Alliin

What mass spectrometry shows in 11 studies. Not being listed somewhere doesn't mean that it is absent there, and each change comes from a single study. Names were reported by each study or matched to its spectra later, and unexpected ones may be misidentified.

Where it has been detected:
blood plasma (Homo sapiens): 8 studies
urine (Homo sapiens): 3 studies

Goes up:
blood plasma of healthy adults with overweight or obesity | saline placebo infusion 71 h vs before infusion | 5.4x (n=10)
blood plasma of healthy omnivorous adult women | 4-day vegetarian diet vs habitual omnivorous diet | 10x (n=35)
urine of healthy omnivorous adult women | 4-day vegetarian diet vs habitual omnivorous diet | 5x (n=35)

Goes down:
blood plasma of obese adults vs blood plasma of lean adults without neuropathy | obesity without neuropathy vs lean controls | 3.6x (n=43)